== NP_001010842.2 heat shock protein beta-9 in Gallus gallus ==

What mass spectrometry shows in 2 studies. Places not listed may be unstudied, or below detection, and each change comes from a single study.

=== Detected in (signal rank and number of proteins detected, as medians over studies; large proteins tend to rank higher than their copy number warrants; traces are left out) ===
- DF-1 cells: no. 42 of 2800 (1 study)
- DF-1 cells (Gallus gallus with Infectious bursal disease virus): no. 65 of 2900 (1 study)
- egg tooth: no. 260 of 1400 (1 study)
- upper beak epithelium: no. 750 of 1500 (1 study)